Title: Saccharomyces cerevisiae WRS1 Tryptophan--tRNA ligase, cytoplasmic

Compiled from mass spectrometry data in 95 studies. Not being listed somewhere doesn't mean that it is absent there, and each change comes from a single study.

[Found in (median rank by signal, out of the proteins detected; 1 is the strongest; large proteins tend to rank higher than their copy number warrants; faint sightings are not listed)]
  cultured cells — no. 430 of 3000 (87 studies, middle half 350 to 580)
  meiotic cells — no. 910 of 2600 (1 study)
  colonies — no. 970 of 2500 (1 study)

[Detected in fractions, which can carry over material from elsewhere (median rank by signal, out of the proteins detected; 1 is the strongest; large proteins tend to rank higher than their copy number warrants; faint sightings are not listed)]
  cultured cells, soluble fraction — no. 340 of 2200 (4 studies, 290 to 380)
  cultured cells, cytosol — no. 380 of 2600 (1 study)
  cultured cells, insoluble fraction — no. 420 of 3000 (2 studies, 360 to 480)
  cultured cells, nucleus — no. 560 of 3400 (2 studies, 420 to 700)
  cultured cells, chromatin — no. 1000 of 4300 (2 studies, 640 to 1300)
  cultured cells, 24,000 g pellet — no. 990 of 3400 (1 study)
  cultured cells, 12,000 g pellet — no. 1000 of 3600 (1 study)

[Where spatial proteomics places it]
  cytosol — yeast cells

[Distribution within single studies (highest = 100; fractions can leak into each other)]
  fractions of cultured cells: whole 100, crude membranes 15, carbonate-washed membranes 5, ER membranes, Rtn1 immunoisolation 4
  fractions of cultured cells: cytosol 100, 3,000 g pellet 33, 1,000 g pellet 30, 12,000 g pellet 27, down to 78,000 g pellet 19

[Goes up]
  Saccharomyces cerevisiae bioethanol strain Ethanol Red grown in anaerobic glucose-limited chemostats | 12 °C vs 30 °C | 3.6× (n=3)
  clarified lysate of Saccharomyces cerevisiae BY4742 cells from log-phase culture | desiccated and rehydrated soluble fraction vs total lysate | 1.8× (n=3)

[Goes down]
  wild-type Saccharomyces cerevisiae cells grown in SCD medium | tunicamycin (4 h) vs untreated | 1.7× (n=4)
  Saccharomyces cerevisiae cells | 37 °C for 60 min vs 25 °C, wild type | 1.8× (n=3)
  sucrose gradient fractions of formaldehyde-crosslinked cytoplasmic extracts from Saccharomyces cerevisiae BY4741 cells | 10 mM 3-AT (15 min) vs untreated, monosome fraction | 1.8× (n=4)
  Saccharomyces cerevisiae cells | ethanol vs glucose as carbon source, wild type | 2× (n=4)
  whole cells of Saccharomyces cerevisiae strain BY4741 | oleate vs glucose as carbon source | 1.6× (n=4)

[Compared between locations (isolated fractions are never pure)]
  Saccharomyces cerevisiae cells expressing Elo3 bait grown in SCD complete medium | Elo3-isolated ER membranes vs whole cell lysate | 4.7× lower (n=3)
  Saccharomyces cerevisiae cells expressing Rtn1 bait grown in SCD complete medium | Rtn1-isolated ER membranes vs whole cell lysate | 5.2× lower (n=3)

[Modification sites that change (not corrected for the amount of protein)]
  S19 phosphorylation (Q12109): Saccharomyces cerevisiae BY4741 cells | starvation vs exponential growth | 3.6× lower (n=2)